**Arabidopsis thaliana At2g33220 (NADH dehydrogenase [ubiquinone] 1 alpha subcomplex subunit 13-B)**

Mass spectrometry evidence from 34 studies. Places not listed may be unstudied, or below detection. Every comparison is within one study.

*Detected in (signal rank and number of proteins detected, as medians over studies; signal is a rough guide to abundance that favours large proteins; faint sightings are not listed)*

root — #760 of 6600 (5 studies, 720 to 1000)
cultured cells — #670 of 5100 (2 studies, 570 to 770)
seed — #940 of 7800 (1 study)
whole plant — #990 of 4600 (5 studies, 790 to 2200)
seedling — #1100 of 4600 (6 studies, 800 to 3600)
leaf — #1200 of 3000 (5 studies, 700 to 1600)
rosette — #1500 of 4600 (2 studies, 850 to 2200)
embryo — #1100 of 1900 (1 study)
leaf epidermis — #1600 of 3700 (1 study)
shoot — #1800 of 4400 (5 studies, 1500 to 2500)

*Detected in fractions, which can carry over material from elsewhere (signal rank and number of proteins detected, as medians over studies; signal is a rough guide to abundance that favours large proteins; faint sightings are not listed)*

root, plasma membrane — #230 of 4800 (1 study)
pollen, mitochondria — #120 of 880 (1 study)
leaf, thylakoid membranes — #510 of 2000 (1 study)
leaf, cell wall — #540 of 2300 (1 study)
inflorescence, nuclei-enriched extract — #740 of 3200 (1 study)
seed, polysomes — #1300 of 5300 (1 study)

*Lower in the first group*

proUBQ10::sfGFP-MfnG (OMY-producing) vs wild type [shoots of 14-day-old Arabidopsis thaliana seedlings grown on MS Gelzan plates]: 3.8-fold (n=3)